== ME1 (NADP-dependent malic enzyme) in Homo sapiens (entries 1 to 293 of 881) ==

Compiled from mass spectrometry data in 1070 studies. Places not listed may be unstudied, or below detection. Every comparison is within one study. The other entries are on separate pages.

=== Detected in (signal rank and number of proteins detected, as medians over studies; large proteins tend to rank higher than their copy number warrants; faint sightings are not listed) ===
- pheochromocytoma cells	#130 of 3600 (1 study)
- lens	#88 of 880 (2 studies, 83 to 93)
- adipocytes	#180 of 3700 (2 studies, 120 to 250)
- OV81.2 cells	#260 of 7200 (1 study)
- retina	#220 of 4100 (2 studies, 220 to 230)
- SW1463 cells	#330 of 8600 (1 study)
- Huh1 cells	#310 of 5900 (2 studies, 240 to 380)
- A549-hACE2 cells (Homo sapiens with Severe acute respiratory syndrome coronavirus 2)	#360 of 6700 (1 study)
- A549-hACE2 cells	#360 of 6700 (1 study)
- MDA-MB-415 cells	#290 of 4000 (1 study)
- fibroblasts (Homo sapiens with human cytomegalovirus)	#370 of 6600 (1 study)
- brown adipocytes	#260 of 3100 (1 study)
- anterior lens capsule	#350 of 5500 (1 study)
- Caco-2 cells	#370 of 4500 (7 studies, 260 to 660)
- SaOS-2 cells	#410 of 5400 (2 studies, 250 to 580)
- stratum corneum	#340 of 3500 (1 study)
- Huh-7 Lunet cells	#300 of 2700 (1 study)
- lymph node perfusate	#230 of 1500 (1 study)
- organotypic epidermis	#500 of 6700 (1 study)
- KM12L4a cells	#460 of 5600 (1 study)
- Caco-2 cells (Homo sapiens with Severe acute respiratory syndrome coronavirus 2)	#440 of 5100 (4 studies, 360 to 640)
- A673 cells	#490 of 5900 (2 studies, 480 to 500)
- circulating osteoprogenitor cells	#350 of 2900 (1 study)
- H1792 cells	#360 of 2900 (1 study)
- pericytes	#540 of 6500 (1 study)
- LS1034 cells	#620 of 7900 (1 study)
- SNU-387 cells	#570 of 6300 (2 studies, 380 to 770)
- subcutaneous adipose tissue	#430 of 3100 (4 studies, 180 to 530)
- brainstem	#490 of 4000 (1 study)
- cancer-associated fibroblasts	#640 of 6700 (2 studies, 340 to 940)
- KM12SM cells	#640 of 6700 (1 study)
- intestinal epithelial cell monolayers	#600 of 5500 (1 study)
- epidermis	#310 of 1400 (2 studies, 230 to 400)
- HFFF-TERT fibroblasts (Homo sapiens with human cytomegalovirus)	#630 of 5800 (1 study)
- epidermis of skin equivalent	#510 of 3700 (1 study)
- NCI-H838 cells	#490 of 3100 (1 study)
- BT-20 cells	#680 of 6000 (2 studies, 480 to 890)
- H4 cells	#640 of 5100 (1 study)
- dorsolateral prefrontal cortex	#480 of 2800 (1 study)
- right atrium	#660 of 5200 (2 studies, 560 to 770)
- premotor cortex	#560 of 3700 (1 study)
- NIH:OVCAR-3 cells	#650 of 4900 (1 study)
- skin organoid epidermis	#780 of 7100 (1 study)
- arterial media	#250 of 670 (1 study)
- MFM223 and MDA-MB-231 cells	#800 of 6900 (1 study)
- MEG-01 cells	#820 of 7300 (2 studies, 740 to 900)
- differentiated neurons	#540 of 3200 (1 study)
- pericytes (Homo sapiens with Human immunodeficiency virus 1 with Severe acute respiratory syndrome coronavirus 2)	#780 of 6500 (1 study)
- A549 cells (Homo sapiens with Human adenovirus C serotype 5)	#730 of 5600 (1 study)
- A549 cells	#770 of 6200 (32 studies, middle half 590 to 910)
- SUM159PT cells	#730 of 5600 (5 studies, 270 to 820)
- DLD-1 cells	#640 of 4200 (8 studies, middle half 570 to 700)
- ReN-derived astrocytes	#480 of 2300 (1 study)
- synovial membrane	#820 of 7000 (1 study)
- MCF7 and T47D cells	#860 of 7400 (1 study)
- urothelial cells	#860 of 7500 (1 study)
- A549 cells (Homo sapiens with Influenza B virus)	#730 of 5300 (1 study)
- A549 cells (Homo sapiens with Influenza A virus)	#840 of 7100 (4 studies, 590 to 1400)
- LNCaP AI cells	#820 of 6700 (1 study)
- H1944 cells	#520 of 2700 (1 study)
- urothelial cells (Homo sapiens with BK polyomavirus)	#880 of 7500 (1 study)
- A549 cells (Homo sapiens with Simian adenovirus Y25 with Severe acute respiratory syndrome coronavirus 2)	#820 of 6400 (1 study)
- 3D intestinal model	#340 of 1100 (1 study)
- 3D bone model	#600 of 3300 (1 study)
- neuroepithelial stem cells	#590 of 3200 (1 study)
- 3D intestinal model (Homo sapiens with Entamoeba histolytica)	#360 of 1200 (1 study)
- liver spheroids	#620 of 3600 (2 studies, 550 to 690)
- pericytes (Homo sapiens with Severe acute respiratory syndrome coronavirus 2)	#840 of 6500 (1 study)
- olfactory neuroepithelial cells	#580 of 2900 (1 study)
- articular chondrocytes	#910 of 7200 (1 study)
- frontal cortex	#620 of 3300 (5 studies, 240 to 950)
- LS180 cells	#1100 of 11000 (1 study)
- cervical squamous cell carcinoma cells	#860 of 6300 (1 study)
- epiretinal membrane	#370 of 1200 (1 study)
- mammary epithelial and breast cancer cell lines	#710 of 4300 (1 study)
- WM239A cells	#920 of 7200 (1 study)
- Flp-In 293 cells	#960 of 7700 (1 study)
- HCC1937 cells	#710 of 4100 (1 study)
- trigeminal ganglion	#540 of 2300 (1 study)
- adrenal gland	#900 of 6300 (3 studies, 300 to 1100)
- coronary artery smooth muscle cells	#720 of 4000 (1 study)
- A549-ACE2 cells	#870 of 5700 (3 studies, 630 to 1700)
- GSC456 glioblastoma stem cells	#970 of 7000 (1 study)
- HFFF-TERT fibroblasts (Homo sapiens with Human betaherpesvirus 5)	#980 of 7000 (2 studies, 540 to 1400)
- left atrium	#860 of 5300 (1 study)
- valve interstitial cells	#1000 of 7600 (1 study)
- HEK293 Flp-In cells	#1100 of 8400 (1 study)
- visceral adipose tissue	#570 of 2300 (3 studies, 220 to 760)
- SK-BR-3 cells	#900 of 5600 (3 studies, 660 to 2800)
- choroid plexus organoids	#970 of 6300 (1 study)
- skeletal muscle fibers	#570 of 2200 (7 studies, 240 to 1300)
- CA1 region of hippocampus	#900 of 5300 (1 study)
- soleus muscle	#850 of 4700 (2 studies, 500 to 1200)
- middle temporal gyrus	#710 of 3200 (1 study)
- T-REx-293 cells	#1000 of 7100 (2 studies, 1000 to 1100)
- HFFF-TERT fibroblasts	#1000 of 6900 (2 studies, 980 to 1100)
- iPSC-derived astrocytes	#1000 of 6900 (3 studies, 970 to 2500)
- CaOV3 cells	#890 of 5000 (1 study)
- UMRC-2 cells	#620 of 2400 (1 study)
- sweat	#380 of 920 (2 studies, 370 to 390)
- MCF7-TR cells	#710 of 3100 (1 study)
- colon cancer cells	#990 of 6100 (1 study)
- MRC-5 cells (Homo sapiens with Simian adenovirus Y25 with Severe acute respiratory syndrome coronavirus 2)	#980 of 5900 (1 study)
- A549-ACE2 cells (Homo sapiens with Severe acute respiratory syndrome-related coronavirus)	#960 of 5700 (1 study)
- UPMD2 cells	#720 of 3200 (1 study)
- THP-1 macrophages (Homo sapiens with Vaccinia virus)	#1100 of 7200 (1 study)
- colorectal cancer organoids	#870 of 4600 (4 studies, 550 to 1100)
- HFFF2 cells (Homo sapiens with Human betaherpesvirus 5)	#1100 of 6800 (1 study)
- OE19 cells	#730 of 3200 (1 study)
- sensorimotor cortex	#730 of 3200 (1 study)
- pancreatic cancer cell lines	#760 of 3500 (1 study)
- mesenchymal stem cells	#1000 of 6300 (3 studies, 900 to 1200)
- Purkinje cells	#760 of 3400 (1 study)
- HCT116 cells	#940 of 5300 (33 studies, middle half 760 to 1100)
- articular cartilage	#810 of 3800 (2 studies, 440 to 1200)
- PC-3 cells	#1000 of 6400 (9 studies, middle half 950 to 1300)
- N/TERT keratinocytes	#900 of 4700 (1 study)
- A549-ACE2 cells (Homo sapiens with Severe acute respiratory syndrome coronavirus 2)	#990 of 5700 (3 studies, 560 to 1600)
- Huh7 cells (Homo sapiens with Zika virus)	#560 of 1800 (1 study)
- skeletal muscle	#610 of 2100 (16 studies, middle half 520 to 770)
- perirhinal cortex	#940 of 4900 (1 study)
- retinal pigment epithelium	#1100 of 7100 (1 study)
- synovial fibroblasts	#1000 of 6000 (1 study)
- HT-29 cells	#1100 of 7100 (6 studies, 540 to 2400)
- MCF10A cells	#1100 of 6300 (7 studies, 730 to 3200)
- type 1 skeletal muscle fibers	#590 of 1900 (1 study)
- Huh7 cells (Homo sapiens with Poliovirus)	#580 of 1800 (1 study)
- intracranial artery	#280 of 420 (1 study)
- tumor pericytes	#1000 of 5600 (1 study)
- substantia nigra	#780 of 3200 (4 studies, 580 to 1000)
- olfactory bulb	#760 of 3000 (2 studies, 680 to 840)
- intestinal organoid monolayers (Homo sapiens with microbial community)	#1100 of 6300 (1 study)
- PSN1 cells	#1300 of 8900 (1 study)
- ME-1 cells	#1000 of 5800 (1 study)
- SCaBER cells	#1000 of 5400 (1 study)
- breast	#1100 of 5900 (3 studies, 830 to 1100)
- MRC-5 cells	#960 of 4700 (2 studies, 950 to 970)
- inner limiting membrane	#360 of 670 (1 study)
- HFFF-TERT fibroblasts (Homo sapiens with Vaccinia virus)	#1200 of 6900 (2 studies)
- melanoma	#1200 of 7300 (3 studies, 960 to 1700)
- HCCLM3 cells	#1100 of 5800 (1 study)
- upper respiratory tract swabs (Homo sapiens with Severe acute respiratory syndrome coronavirus 2)	#490 of 1200 (1 study)
- A-498 cells	#1000 of 5300 (2 studies, 940 to 1100)
- osteosarcoma cells	#1200 of 7100 (1 study)
- RCC4 cells	#1100 of 6300 (1 study)
- A549 cells (Homo sapiens with Severe acute respiratory syndrome coronavirus 2)	#900 of 4100 (4 studies, 690 to 1200)
- Hs 578T cells	#1100 of 5600 (2 studies, 590 to 1500)
- fibroblasts (Homo sapiens with Murine respirovirus)	#1200 of 7300 (1 study)
- cerebral cortex	#1100 of 5500 (5 studies, 740 to 1200)
- hippocampus	#920 of 4100 (4 studies, 600 to 2100)
- GAMG cells	#1200 of 7000 (2 studies, 1100 to 1300)
- GP2d cells	#1200 of 6200 (1 study)
- bone marrow mesenchymal progenitor cells	#860 of 3500 (1 study)
- WI-38 cells	#740 of 2500 (1 study)
- thoracic aorta	#1200 of 6800 (1 study)
- transplanted colon organoids	#1000 of 4700 (1 study)
- RERF-LC-KJ cells	#840 of 3300 (1 study)
- dermal interstitial fluid	#530 of 1300 (1 study)
- patient-derived tumoroids	#1200 of 6600 (1 study)
- enteroids	#1200 of 6300 (1 study)
- mesangial cells	#1200 of 6800 (1 study)
- DU145 cells	#1200 of 6200 (2 studies, 900 to 1500)
- KM12C cells	#1200 of 6800 (1 study)
- cartilage chondrocytes	#840 of 3100 (1 study)
- A431/CCKBR cells	#900 of 3500 (1 study)
- cholangiocytes	#1300 of 7500 (1 study)
- macrophages	#910 of 3600 (2 studies, 550 to 1300)
- MCF-7 cells	#1000 of 4600 (32 studies, middle half 750 to 1400)
- LM2 cells	#1300 of 7400 (1 study)
- limbal epithelial stem cells	#980 of 4100 (1 study)
- Calu-3 cells (Homo sapiens with Severe acute respiratory syndrome coronavirus 2)	#1300 of 7400 (4 studies, 1300 to 1700)
- medulla oblongata	#830 of 2900 (1 study)
- brain	#1000 of 4700 (5 studies, 350 to 1600)
- OVCAR-3 cells	#1400 of 8700 (2 studies, 1300 to 1600)
- LS174T cells	#1100 of 4700 (2 studies, 850 to 1300)
- SGBS preadipocytes	#780 of 2600 (1 study)
- LNCaP cells	#1100 of 5000 (8 studies, middle half 690 to 1500)
- SK-OV-3 cells	#1100 of 4800 (3 studies, 660 to 1600)
- adrenal medulla	#770 of 2400 (1 study)
- myoblasts	#910 of 3400 (1 study)
- SK-MEL-28 cells	#1600 of 11000 (1 study)
- HAP1 cells	#1300 of 7000 (12 studies, middle half 1200 to 1400)
- SNU-475 cells	#510 of 1000 (1 study)
- iPSC-derived macrophages	#1100 of 4500 (4 studies, 740 to 1800)
- Calu-3 cells	#1400 of 7400 (2 studies, 1300 to 1500)
- iPSC-derived astrocytes (Homo sapiens with JC polyomavirus)	#1400 of 7600 (1 study)
- cultured adipocytes	#1300 of 6000 (1 study)
- skull bone marrow	#1100 of 4300 (1 study)
- temporal cortex	#1100 of 4800 (2 studies, 1100 to 1200)
- JHOC-5 cells	#1400 of 6900 (2 studies, 840 to 1900)
- bronchial epithelial cells (Homo sapiens with Severe acute respiratory syndrome coronavirus 2)	#1200 of 5400 (1 study)
- skin	#890 of 2900 (11 studies, middle half 610 to 1100)
- myocardium	#890 of 2800 (1 study)
- bone marrow mesenchymal stromal cells	#1200 of 4800 (2 studies, 680 to 1600)
- Flp-In T-REx 293 cells	#1500 of 8300 (1 study)
- bronchial epithelial cells (Homo sapiens with Severe acute respiratory syndrome-related coronavirus)	#1200 of 5400 (1 study)
- EGI-1 cells	#1300 of 5800 (1 study)
- pancreatic neuroendocrine neoplasm	#1400 of 7000 (1 study)
- type 2 skeletal muscle fibers	#740 of 1900 (1 study)
- THP-1 macrophages	#1200 of 4800 (9 studies, middle half 880 to 1400)
- bone marrow mesenchymal stem cells	#1100 of 4000 (3 studies, 860 to 2000)
- colon organoids	#990 of 3300 (3 studies, 800 to 1000)
- bronchoalveolar lavage fluid	#750 of 1900 (4 studies, 550 to 2100)
- prostate tumor orthograft (Homo sapiens with Mus musculus)	#880 of 2700 (1 study)
- kidney tubular epithelial cells	#1600 of 9200 (1 study)
- EA.hy926 cells	#1500 of 7900 (2 studies, 1400 to 1600)
- luminal progenitor cells	#1300 of 5800 (1 study)
- Huh7 cells (Homo sapiens with SARS coronavirus)	#1400 of 6500 (1 study)
- SKOV3-IP1 cells	#1400 of 6300 (1 study)
- alveoli	#640 of 1400 (1 study)
- WM-266-4 cells	#860 of 2500 (1 study)
- entorhinal cortex	#1200 of 4800 (1 study)
- HT-1080 cells	#1200 of 5000 (5 studies, 1100 to 1700)
- SU.86.86 cells	#1600 of 7900 (1 study)
- Huh7 cells	#1500 of 7300 (10 studies, middle half 1400 to 1800)
- bronchial epithelial cells	#1100 of 3700 (3 studies, 1000 to 1600)
- SW480 cells	#1400 of 6700 (8 studies, middle half 1200 to 1700)
- dermal fibroblasts	#1300 of 5700 (9 studies, middle half 1300 to 1400)
- intervertebral disc	#660 of 1400 (1 study)
- NCI-H1975 cells	#1300 of 5500 (2 studies, 1000 to 1600)
- TT cells	#1600 of 8100 (1 study)
- KCNR cells	#1700 of 8700 (1 study)
- kidney endothelial cells	#1600 of 8500 (1 study)
- OV231 cells	#1500 of 7200 (1 study)
- BT-474 cells	#1400 of 5800 (4 studies, 760 to 2000)
- Huh7 cells (Homo sapiens with Dengue virus)	#770 of 1800 (1 study)
- ovarian clear cell carcinoma cells	#1400 of 6100 (1 study)
- myoblasts (Homo sapiens with Zika virus)	#1000 of 3300 (1 study)
- SK-N-BE(2)-C cells	#1200 of 4700 (1 study)
- cerebellum	#1100 of 3700 (3 studies, 730 to 1800)
- Tig120 fibroblasts	#1100 of 3500 (1 study)
- iPSC-derived retinal pigment epithelium	#1600 of 7600 (1 study)
- MDA-MB-231-LM2 cells	#1400 of 5600 (1 study)
- small airway	#930 of 2600 (1 study)
- microglia	#1500 of 7200 (1 study)
- LPS141 cells	#1500 of 6600 (1 study)
- MDA-MB-468 cells	#1400 of 5600 (5 studies, 510 to 2600)
- JJN-3 cells	#1700 of 8400 (1 study)
- nasal secretions	#690 of 1400 (1 study)
- uterine fluid	#910 of 2400 (1 study)
- RMG-1 cells	#940 of 2500 (1 study)
- SNU-C5 cells (Homo sapiens with Escherichia coli)	#1800 of 9100 (1 study)
- H441 cells	#1600 of 7700 (2 studies, 1600 to 1700)
- meningioma	#860 of 2100 (1 study)
- BJ-5ta cells	#1500 of 6400 (1 study)
- granulosa cells	#1200 of 4000 (4 studies, 1000 to 1500)
- monocyte-derived macrophages	#1200 of 4300 (9 studies, middle half 1000 to 1800)
- pancreatic β-like cell spheroids	#920 of 2400 (1 study)
- T24 cells	#1700 of 7700 (2 studies, 1300 to 2100)
- MKN cells	#900 of 2200 (1 study)
- Huh7 cells (Homo sapiens with MERS coronavirus)	#1600 of 6900 (1 study)
- blood platelets	#970 of 2600 (4 studies, 710 to 1800)
- HFFF2 cells	#1600 of 6700 (1 study)
- HFF-1 cells	#1300 of 4700 (4 studies, 1200 to 2600)
- dentate gyrus	#1300 of 4900 (1 study)
- Huh7 cells (Homo sapiens with Severe acute respiratory syndrome coronavirus 2)	#1500 of 5900 (2 studies, 1300 to 1600)
- oral squamous cell carcinoma tissue	#800 of 1700 (1 study)
- 1BR3-hTERT cells	#1700 of 7400 (1 study)
- Caki-2 cells	#1100 of 3300 (1 study)
- HFF-1 cells (Homo sapiens with Monkeypox virus)	#1100 of 3000 (1 study)
- right atrial appendage	#1200 of 3900 (1 study)
- Ewing sarcoma xenograft tumors (Homo sapiens with Mus musculus)	#1500 of 5600 (1 study)
- CHME3 cells	#1200 of 3800 (1 study)
- ES-2 cells	#1400 of 4800 (1 study)
- saliva	#570 of 820 (3 studies, 230 to 620)
- bone marrow stromal stem cells	#1200 of 3700 (1 study)
- stem cell-derived cardiomyocyte aggregates	#1200 of 4000 (1 study)
- vertebra bone marrow	#1500 of 5400 (1 study)
- OKF6/TERT1 cells	#1300 of 4100 (1 study)
- carotid artery	#930 of 2200 (1 study)
- hepatocyte-like cells	#1200 of 3300 (1 study)
- cultured breast cell line	#1700 of 6900 (1 study)
- A431 cells	#1600 of 6200 (4 studies, 910 to 2200)
- esophagus	#1400 of 4600 (4 studies, 870 to 2200)
- cytotrophoblast progenitor cells	#1100 of 2900 (1 study)
- heart left ventricle	#1500 of 5500 (3 studies, 1300 to 2000)
- lung endothelial cells	#1900 of 8500 (1 study)
- amygdala	#840 of 1700 (1 study)
- carotid atherosclerotic plaque	#1100 of 3000 (2 studies, 640 to 1600)
- SW48 cells	#1200 of 3400 (1 study)
- prefrontal cortex	#830 of 1600 (3 studies, 490 to 970)
- LM3 cells	#1500 of 5300 (1 study)
- renal proximal tubular epithelial cells	#1800 of 7500 (1 study)
- glomerulus	#990 of 2300 (2 studies, 430 to 1500)
- NCI-H2030 cells	#1500 of 5600 (2 studies, 1400 to 1700)
- pancreatic stellate cells	#1100 of 2600 (2 studies, 720 to 1400)
- DAOY cells	#1600 of 5900 (2 studies)
- SNU-C5 cells	#1900 of 8000 (1 study)
- osteoblasts	#1800 of 7100 (1 study)
- dental pulp stem cells	#1400 of 4400 (1 study)
- Hs68 cells	#710 of 1200 (1 study)
- proximal tubular epithelial cells	#1700 of 6400 (1 study)
- SH-SY5Y cells	#1800 of 7500 (13 studies, middle half 1600 to 2000)